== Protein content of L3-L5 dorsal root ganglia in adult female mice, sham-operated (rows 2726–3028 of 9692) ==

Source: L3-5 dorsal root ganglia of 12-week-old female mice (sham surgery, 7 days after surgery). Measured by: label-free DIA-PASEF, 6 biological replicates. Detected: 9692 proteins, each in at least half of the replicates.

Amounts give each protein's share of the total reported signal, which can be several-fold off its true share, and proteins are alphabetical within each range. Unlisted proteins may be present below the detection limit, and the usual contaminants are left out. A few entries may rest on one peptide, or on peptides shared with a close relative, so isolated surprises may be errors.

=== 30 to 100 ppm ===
• ABC-type organic anion transporter ABCA8B (Abca8b) [Q8K440]
• ABC-type oligopeptide transporter ABCB9 (Abcb9) [Q9JJ59]
• ATP-binding cassette sub-family F member 3 (Abcf3) [Q8K268]
• Palmitoyl-protein thioesterase ABHD10, mitochondrial (Abhd10) [Q6PE15]
• (Lyso)-N-acylphosphatidylethanolamine lipase (Abhd4) [Q8VD66]
• Actin-binding LIM protein 1 (Ablim1) [Q8K4G5]
• Angiotensin-converting enzyme 2 (Ace2) [Q8R0I0]
• Actin-like protein 6A (Actl6a) [Q9Z2N8]
• 2-aminoethanethiol dioxygenase (Ado) [Q6PDY2]
• Adipocyte enhancer-binding protein 1 (Aebp1) [Q640N1]
• Actin filament-associated protein 1 (Afap1) [Q80YS6]
• Arf-GAP with GTPase, ANK repeat and PH domain-containing protein 1 (Agap1/Agap3) [Q8BXK8]
• Arf-GAP with GTPase, ANK repeat and PH domain-containing protein 3 (Agap3) [Q8VHH5]
• Agrin (Agrn) [A2ASQ1]
• Putative adenosylhomocysteinase 3 (Ahcyl2) [Q68FL4]
• Delta-aminolevulinic acid dehydratase (Alad) [P10518]
• Cytosolic 10-formyltetrahydrofolate dehydrogenase (Aldh1l1) [Q8R0Y6]
• Alpha-methylacyl-CoA racemase (Amacr) [O09174]
• Rabankyrin-5 (Ankfy1) [Q810B6]
• AP-3 complex subunit beta-1 (Ap3b1/Ap3b2) [Q9Z1T1]
• AP-4 complex subunit epsilon-1 (Ap4e1) [Q80V94]
• Methylthioribulose-1-phosphate dehydratase (Apip) [Q9WVQ5]
• Amyloid beta precursor like protein 2 (Aplp2/App) [Q06335]
• Rho GTPase-activating protein 39 (Arhgap39) [P59281]
• Armadillo repeat-containing protein 6 (Armc6) [Q8BNU0]
• Actin-related protein 2/3 complex subunit 1A (Arpc1a) [Q9R0Q6]
• Cysteine protease ATG4B (Atg4b) [Q8BGE6]
• Ubiquitin-like modifier-activating enzyme ATG7 (Atg7) [Q9D906]
• V-type proton ATPase subunit S1 (Atp6ap1) [Q9R1Q9]
• Protein bicaudal D homolog 2 (Bicd2) [Q921C5]
• Bisphosphoglycerate mutase (Bpgm) [P15327]
• Complement C4-B (C4b) [P01029]
• Calcium channel flower homolog (Cacfd1) [Q8BG21]
• Guided entry of tail-anchored proteins factor CAMLG (Camlg) [P49070]
• Calmodulin-regulated spectrin-associated protein 2 (Camsap2) [Q8C1B1]
• Cullin-associated NEDD8-dissociated protein 2 (Cand2) [Q6ZQ73]
• F-actin-uncapping protein LRRC16A (Carmil1) [Q6EDY6]
• Carnosine synthase 1 (Carns1) [Q6ZPS2]
• Probable cysteine--tRNA ligase, mitochondrial (Cars2) [Q8BYM8]
• Chromobox protein homolog 5 (Cbx5) [Q61686]
• Coiled-coil domain-containing protein 124 (Ccdc124) [Q9D8X2]
• Mitochondrial potassium channel (Ccdc51) [Q3URS9]
• Complement decay-accelerating factor, GPI-anchored (Cd55) [Q61475]
• Cell division cycle protein 16 homolog (Cdc16) [Q8R349]
• Cyclin-dependent kinase 9 (Cdk9) [Q99J95]
• Cilia- and flagella-associated protein 20 (Cfap20) [Q8BTU1]
• Cilia- and flagella-associated protein 36 (Cfap36) [Q8C6E0]
• Charged multivesicular body protein 1B1 (Chmp1b1/Chmp1b2) [Q99LU0]
• Charged multivesicular body protein 6 (Chmp6) [P0C0A3]
• Carbohydrate sulfotransferase 2 (Chst2) [Q80WV3]
• Anamorsin (Ciapin1) [Q8WTY4]
• CAP-Gly domain-containing linker protein 1 (Clip1/Clip2) [Q922J3]
• Bifunctional coenzyme A synthase (Coasy) [Q9DBL7]
• Conserved oligomeric Golgi complex subunit 5 (Cog5) [Q8C0L8]
• Coronin-2A (Coro2a) [Q8C0P5]
• Carboxypeptidase E (Cpe) [Q00493]
• Cleavage and polyadenylation specificity factor subunit 7 (Cpsf7) [Q8BTV2]
• Palmitoyl thioesterase CPT1C (Cpt1c) [Q8BGD5]
• Cellular retinoic acid-binding protein 1 (Crabp1) [P62965]
• Rootletin (Crocc) [Q8CJ40]
• Lambda-crystallin homolog (Cryl1) [Q99KP3]
• Casein kinase I isoform alpha (Csnk1a1) [Q8BK63]
• Casein kinase I isoform delta (Csnk1d/Csnk1e) [Q9DC28]
• RNA polymerase II subunit A C-terminal domain phosphatase (Ctdp1) [Q7TSG2]
• CBP80/20-dependent translation initiation factor (Ctif) [Q6PEE2]
• Catenin alpha-3 (Ctnna3) [Q65CL1]
• Cullin-5 (Cul5) [Q9D5V5]
• Cytochrome P450 20A1 (Cyp20a1) [Q8BKE6]
• Cytochrome P450 2B10 (Cyp2b10) [P12791]
• Dephospho-CoA kinase domain-containing protein (Dcakd) [Q8BHC4]
• Serine/threonine-protein kinase DCLK2 (Dclk2) [Q6PGN3]
• DCN1-like protein 1 (Dcun1d1) [Q9QZ73]
• Diacylglycerol kinase eta (Dgkh) [D3YXJ0]
• Diacylglycerol kinase zeta (Dgkz) [Q80UP3]
• ATP-dependent DNA/RNA helicase DHX36 (Dhx36) [Q8VHK9]
• Disco-interacting protein 2 homolog B (Dip2b) [Q3UH60]
• DnaJ homolog subfamily A member 4 (Dnaja4) [Q9JMC3]
• DnaJ homolog subfamily B member 14 (Dnajb14) [Q149L6]
• DnaJ homolog subfamily B member 7 (Dnajb7) [Q9QYI8]
• DnaJ homolog subfamily C member 11 (Dnajc11) [Q5U458]
• Dedicator of cytokinesis protein 1 (Dock1) [Q8BUR4]
• Dedicator of cytokinesis protein 6 (Dock6/Dock7) [Q8VDR9]
• Dedicator of cytokinesis protein 7 (Dock7) [Q8R1A4]
• D-aminoacyl-tRNA deacylase 1 (Dtd1) [Q9DD18]
• Dymeclin (Dym) [Q8CHY3]
• Epidermal growth factor receptor (Egfr) [Q01279]
• Eukaryotic translation initiation factor 4E type 3 (Eif4e3) [Q9DBB5]
• Endosome/lysosome-associated apoptosis and autophagy regulator family member 2 (Elapor2) [Q3UZV7]
• Protein enabled homolog (Enah) [Q03173]
• Epsin-1 (Epn1) [Q80VP1]
• Endoplasmic reticulum aminopeptidase 1 (Erap1) [Q9EQH2]
• ERI1 exoribonuclease 3 (Eri3) [Q8C460]
• Exocyst complex component 7 (Exoc7) [O35250]
• Protein FAM177A1 (Fam177a1) [Q8BR63]
• Protein FAM234A (Fam234a) [Q8C0Z1]
• FAST kinase domain-containing protein 2, mitochondrial (Fastkd2) [Q922E6]
• F-BAR domain only protein 1 (Fcho1) [Q8K285]
• Adrenodoxin, mitochondrial (Fdx1) [P46656]
• Fibroblast growth factor 2 (Fgf2) [P15655]
• Ketosamine-3-kinase (Fn3krp) [Q8K274]
• FAD-dependent oxidoreductase domain-containing protein 1 (Foxred1) [Q3TQB2]
• Fibronectin type III and SPRY domain-containing protein 1 (Fsd1) [Q7TPM6]
• Sodium/potassium-transporting ATPase subunit gamma (Fxyd2) [Q04646]
• Galactokinase (Galk1) [Q9R0N0]
• H/ACA ribonucleoprotein complex subunit 1 (Gar1) [Q9CY66]
• GRIP and coiled-coil domain-containing protein 2 (Gcc2) [Q8CHG3]
• Glycerophosphodiester phosphodiesterase 1 (Gde1) [Q9JL56]
• GDP-L-fucose synthase (Gfus) [P23591]
• Gap junction alpha-1 protein (Gja1) [P23242]
• Gap junction beta-1 protein (Gjb1) [P28230]
• D-glucuronyl C5-epimerase (Glce) [Q9EPS3]
• Guanine nucleotide-binding protein subunit alpha-12 (Gna12) [P27600]
• Guanine nucleotide-binding protein-like 1 (Gnl1) [P36916]
• Glutathione S-transferase Mu 2 (Gstm2/Gstm4) [P15626]
• Maleylacetoacetate isomerase (Gstz1) [Q9WVL0]
• General transcription factor IIH subunit 2 (Gtf2h2) [Q9JIB4]
• General transcription factor 3C polypeptide 1 (Gtf3c1) [Q8K284]
• H2-K1
• Host cell factor 1 (Hcfc1) [Q61191]
• HEAT repeat-containing protein 6 (Heatr6) [Q6P1G0]
• Hepatic and glial cell adhesion molecule (Hepacam) [Q640R3]
• Adenosine 5'-monophosphoramidase HINT2 (Hint2) [Q9D0S9]
• 17S U2 SnRNP complex component HTATSF1 (Htatsf1) [Q8BGC0]
• Huntingtin-interacting protein K (Hypk) [Q9CR41]
• Isoamyl acetate-hydrolyzing esterase 1 homolog (Iah1) [Q9DB29]
• Protein IMPACT (Impact) [O55091]
• Inverted formin-2 (Inf2) [Q0GNC1]
• Integrator complex subunit 11 (Ints11) [Q9CWS4]
• Importin-4 (Ipo4) [Q8VI75]
• Isochorismatase domain-containing protein 1 (Isoc1) [Q91V64]
• KN motif and ankyrin repeat domain-containing protein 4 (Kank4) [Q6P9J5]
• ATP-sensitive inward rectifier potassium channel 10 (Kcnj10) [Q9JM63]
• Kinesin-like protein KIF3A (Kif3a) [P28741]
• Kinesin-like protein KIF3B (Kif3b/Kif3c) [Q61771]
• Kin of IRRE-like protein 1 (Kirrel1) [Q80W68]
• Ragulator complex protein LAMTOR1 (Lamtor1) [Q9CQ22]
• LETM1 domain-containing protein 1 (Letmd1) [Q924L1]
• Phosphatidate phosphatase LPIN1 (Lpin1) [Q91ZP3]
• Leucine-rich repeat-containing protein 47 (Lrrc47) [Q505F5]
• Leucine-rich repeat neuronal protein 1 (Lrrn1) [Q61809]
• LYR motif-containing protein 4 (Lyrm4) [Q8K215]
• Leucine zipper transcription factor-like protein 1 (Lztfl1) [Q9JHQ5]
• ADP-ribose glycohydrolase MACROD1 (Macrod1) [Q922B1]
• Dual specificity mitogen-activated protein kinase kinase 2 (Map2k2) [Q63932]
• Target of rapamycin complex 2 subunit MAPKAP1 (Mapkap1) [Q8BKH7]
• E3 ubiquitin-protein ligase MARCHF5 (Marchf5) [Q3KNM2]
• Serine/threonine-protein kinase MARK1 (Mark1/Mark3) [Q8VHJ5]
• Membrane-bound acylglycerophosphatidylinositol O-acyltransferase MBOAT7 (Mboat7) [Q8CHK3]
• Methylmalonyl-CoA epimerase, mitochondrial (Mcee) [Q9D1I5]
• Calcium uptake protein 1, mitochondrial (Micu1) [Q8VCX5]
• Mid1-interacting protein 1 (Mid1ip1) [Q9CQ20]
• Corrinoid adenosyltransferase MMAB (Mmab) [Q9D273]
• Methylmalonyl-CoA mutase, mitochondrial (Mmut) [P16332]
• MOB kinase activator 1A (Mob1a/Mob1b) [Q921Y0]
• Large ribosomal subunit protein mL44 (Mrpl44) [Q9CY73]
• Large ribosomal subunit protein mL49 (Mrpl49) [Q9CQ40]
• Large ribosomal subunit protein bL9m (Mrpl9) [Q99N94]
• Small ribosomal subunit protein mS31 (Mrps31) [Q61733]
• Small ribosomal subunit protein mS35 (Mrps35) [Q8BJZ4]
• Phosphatidylinositol-3,5-bisphosphate 3-phosphatase MTMR2 (Mtmr2) [Q9Z2D1]
• Serine/threonine-protein kinase mTOR (Mtor) [Q9JLN9]
• Nicastrin (Ncstn) [P57716]
• NADH dehydrogenase [ubiquinone] 1 alpha subcomplex assembly factor 3 (Ndufaf3) [Q9JKL4]
• N-terminal EF-hand calcium-binding protein 1 (Necab1) [Q8BG18]
• Neurofascin (Nfasc) [Q810U3]
• Neutrophilic granule protein (Ngp) [O08692]
• Nischarin (Nisch) [Q80TM9]
• Nucleolar and coiled-body phosphoprotein 1 (Nolc1) [E9Q5C9]
• Nucleobindin-2 (Nucb2) [P81117]
• Olfactomedin-like protein 3 (Olfml3) [Q8BK62]
• 5-oxoprolinase (Oplah) [Q8K010]
• ORM1-like protein 2 (Ormdl2/Ormdl3) [Q9CQZ0]
• Polyadenylate-binding protein 2 (Pabpn1) [Q8CCS6]
• Platelet-activating factor acetylhydrolase IB subunit alpha1 (Pafah1b3) [Q61205]
• Polyadenylate-binding protein-interacting protein 1 (Paip1) [Q8VE62]
• Paladin (Pald1) [P70261]
• Palmdelphin (Palmd) [Q9JHU2]
• Protein PALS1 (Pals1) [Q9JLB2]
• Bifunctional 3'-phosphoadenosine 5'-phosphosulfate synthase 1 (Papss1) [Q60967]
• Poly [ADP-ribose] polymerase 1 (Parp1) [P11103]
• Pericentriolar material 1 protein (Pcm1) [Q9R0L6]
• Procollagen C-endopeptidase enhancer 1 (Pcolce) [Q61398]
• PDZ and LIM domain protein 4 (Pdlim4) [P70271]
• Peroxisomal biogenesis factor 19 (Pex19) [Q8VCI5]
• PEX5-related protein (Pex5l) [Q8C437]
• Prefoldin subunit 2 (Pfdn2) [O70591]
• GPI-N-acetylgalactosamine transferase PGAP4 (Pgap4) [Q91YV9]
• Phosphoglucomutase-like protein 5 (Pgm5) [Q8BZF8]
• PH domain leucine-rich repeat-containing protein phosphatase 1 (Phlpp1) [Q8CHE4]
• 1-phosphatidylinositol 4,5-bisphosphate phosphodiesterase delta-1 (Plcd1) [Q8R3B1]
• Pleckstrin homology domain-containing family D member 1 (Plekhd1) [B2RPU2]
• Phospholipid phosphatase 3 (Plpp3) [Q99JY8]
• Liprin-alpha-2 (Ppfia2) [Q8BSS9]
• Protein phosphatase 1B (Ppm1b) [P36993]
• Serine/threonine-protein phosphatase 2A catalytic subunit beta isoform (Ppp2cb) [P62715]
• Serine/threonine-protein phosphatase 2A 56 kDa regulatory subunit epsilon isoform (Ppp2r5e) [Q61151]
• Pre-mRNA-processing factor 6 (Prpf6) [Q91YR7]
• Protein PRRC2C (Prrc2c) [Q3TLH4]
• 26S proteasome non-ATPase regulatory subunit 9 (Psmd9) [Q9CR00]
• Proteasome inhibitor PI31 subunit (Psmf1) [Q8BHL8]
• Prostaglandin F2 receptor negative regulator (Ptgfrn) [Q9WV91]
• Pleiotrophin (Ptn) [P63089]
• Tyrosine-protein phosphatase non-receptor type 23 (Ptpn23) [Q6PB44]
• Pyrroline-5-carboxylate reductase 1, mitochondrial (Pycr1/Pycr2) [Q922W5]
• Ras-related protein Rab-28 (Rab28) [Q99KL7]
• Ras-related protein Rab-8A (Rab8a) [P55258]
• Prenylated Rab acceptor protein 1 (Rabac1) [Q9Z0S9]
• Geranylgeranyl transferase type-2 subunit alpha (Rabggta) [Q9JHK4]
• Rap1 GTPase-activating protein 2 (Rap1gap2) [Q5SVL6]
• Ras-related protein Rap-2b (Rap2b) [P61226]
• Serine hydrolase RBBP9 (Rbbp9) [O88851]
• RNA binding protein fox-1 homolog 3 (Rbfox3) [Q8BIF2]
• Retinol dehydrogenase 14 (Rdh14) [Q9ERI6]
• Regulator of cell cycle RGCC (Rgcc) [Q9DBX1]
• Chaperone Ric-8A (Ric8a) [Q3TIR3]
• Regulator of microtubule dynamics protein 3 (Rmdn3) [Q3UJU9]
• E3 ubiquitin-protein ligase RNF170 (Rnf170) [Q8CBG9]
• E3 ubiquitin-protein ligase RNF31 (Rnf31) [Q924T7]
• Protein rogdi homolog (Rogdi) [Q3TDK6]
• Ribulose-phosphate 3-epimerase (Rpe) [Q8VEE0]
• Regulation of nuclear pre-mRNA domain-containing protein 1B (Rprd1b) [Q9CSU0]
• Protein S100-A16 (S100a16) [Q9D708]
• Secretory carrier-associated membrane protein 1 (Scamp1) [Q8K021]
• Secretory carrier-associated membrane protein 5 (Scamp5) [Q9JKD3]
• Sodium channel protein type 11 subunit alpha (Scn11a) [Q9R053]
• Protein transport protein Sec24A (Sec24a) [Q3U2P1]
• Leukocyte elastase inhibitor B (Serpinb1b) [Q8VHP7]
• Plasma protease C1 inhibitor (Serping1) [P97290]
• SEC14 domain and spectrin repeat-containing protein 1 (Sestd1) [Q80UK0]
• Histone-lysine N-methyltransferase SETD7 (Setd7) [Q8VHL1]
• Splicing factor 3B subunit 5 (Sf3b5) [Q923D4]
• Sideroflexin-5 (Sfxn5) [Q925N0]
• SH3 domain-containing kinase-binding protein 1 (Sh3kbp1) [Q8R550]
• SH3 and PX domain-containing protein 2B (Sh3pxd2b) [A2AAY5]
• Superkiller complex protein 8 (Skic8) [Q9ERF3]
• Mitochondrial adenyl nucleotide antiporter SLC25A24 (Slc25a24) [Q8BMD8]
• Mitochondrial nicotinamide adenine dinucleotide transporter SLC25A51 (Slc25a51) [Q5HZI9]
• Sodium-dependent neutral amino acid transporter SLC6A17 (Slc6a17) [Q8BJI1]
• Sodium/hydrogen exchanger 6 (Slc9a6) [A1L3P4]
• SAFB-like transcription modulator (Sltm) [Q8CH25]
• Stromal membrane-associated protein 2 (Smap2) [Q7TN29]
• Nonsense-mediated mRNA decay factor SMG8 (Smg8) [Q8VE18]
• WD40 repeat-containing protein SMU1 (Smu1) [Q3UKJ7]
• Alpha-synuclein (Snca) [O55042]
• U5 small nuclear ribonucleoprotein 40 kDa protein (Snrnp40) [Q6PE01]
• Spartin (Spart) [Q8R1X6]
• Signal peptidase complex subunit 3 (Spcs3) [Q6ZWQ7]
• Cytospin-A (Specc1l) [Q2KN98]
• SLIT-ROBO Rho GTPase-activating protein 1 (Srgap1/Srgap2) [Q91Z69]
• Serine/arginine-rich splicing factor 10 (Srsf10) [Q9R0U0]
• Sarcospan (Sspn) [Q62147]
• START domain-containing protein 10 (Stard10) [Q9JMD3]
• Starch-binding domain-containing protein 1 (Stbd1) [Q8C7E7]
• Stomatin-like protein 3 (Stoml3) [Q6PE84]
• Striatin (Strn) [O55106]
• Striatin-3 (Strn3) [Q9ERG2]
• Small ubiquitin-related modifier 3 (Sumo3) [Q9Z172]
• Transcription elongation factor SPT5 (Supt5h) [O55201]
• Transcription elongation factor SPT6 (Supt6h) [Q62383]
• Surfeit locus protein 1 (Surf1) [P09925]
• Small VCP/p97-interacting protein (Svip) [Q3UZP4]
• Synaptojanin-2-binding protein (Synj2bp) [Q9D6K5]
• Antigen peptide transporter 1 (Tap1) [P21958]
• Tudor domain-containing protein 7 (Tdrd7) [Q8K1H1]
• Testis-expressed protein 2 (Tex2) [Q6ZPJ0]
• Transcription factor A, mitochondrial (Tfam) [P40630]
• Tuftelin-interacting protein 11 (Tfip11) [Q9ERA6]
• THO complex subunit 2 (Thoc2) [B1AZI6]
• THO complex subunit 6 homolog (Thoc6) [Q5U4D9]
• Fructose-2,6-bisphosphatase TIGAR (Tigar) [Q8BZA9]
• Mitochondrial import inner membrane translocase subunit Tim13 (Timm13) [P62075]
• Mitochondrial import inner membrane translocase subunit Tim23 (Timm23) [Q9WTQ8]
• TIP41-like protein (Tiprl) [Q8BH58]
• Delta(14)-sterol reductase TM7SF2 (Tm7sf2) [Q71KT5]
• Transmembrane protein 19 (Tmem19) [Q91W52]
• 182 kDa tankyrase-1-binding protein (Tnks1bp1) [P58871]
• DNA topoisomerase 2-beta (Top2b) [Q64511]
• E3 ubiquitin/ISG15 ligase TRIM25 (Trim25) [Q61510]
• Tripartite motif-containing protein 46 (Trim46) [Q7TNM2]
• Tetraspanin-15 (Tspan15) [F7BWT7]
• Thioredoxin domain-containing protein 9 (Txndc9) [Q9CQ79]
• Thioredoxin reductase 2, mitochondrial (Txnrd2) [Q9JLT4]
• UDP-N-acetylhexosamine pyrophosphorylase (Uap1) [Q91YN5]
• Ubiquitin-associated and SH3 domain-containing protein B (Ubash3b) [Q8BGG7]
• Ubiquitin-conjugating enzyme E2 variant 2 (Ube2v2) [Q9D2M8]
• Ubiquitin-like protein 5 (Ubl5) [Q9EPV8]
• Ubiquilin-2 (Ubqln2) [Q9QZM0]
• Ubiquitin carboxyl-terminal hydrolase isozyme L5 (Uchl5) [Q9WUP7]
• Intermembrane lipid transfer protein VPS13A (Vps13a) [Q5H8C4]
• Intermembrane lipid transfer protein VPS13C (Vps13c) [Q8BX70]
• Vacuolar protein-sorting-associated protein 25 (Vps25) [Q9CQ80]
• Vacuolar protein sorting-associated protein 28 homolog (Vps28) [Q9D1C8]
• Vitronectin (Vtn) [P29788]
• von Willebrand factor (Vwf) [Q8CIZ8]
• WW domain-binding protein 11 (Wbp11) [Q923D5]
• WD repeat-containing protein 37 (Wdr37) [Q8CBE3]
• WD repeat-containing protein 44 (Wdr44) [Q6NVE8]
• tRNA (34-2'-O)-methyltransferase regulator WDR6 (Wdr6) [Q99ME2]
• Exportin-7 (Xpo7) [Q9EPK7]
• YTH domain-containing family protein 2 (Ythdf2/Ythdf3) [Q91YT7]
• Zinc finger C2HC domain-containing protein 1A (Zc2hc1a) [Q8BJH1]
• Zinc finger CCCH domain-containing protein 11A (Zc3h11a) [Q6NZF1]
• Protein zyg-11 homolog B (Zyg11b) [Q3UFS0]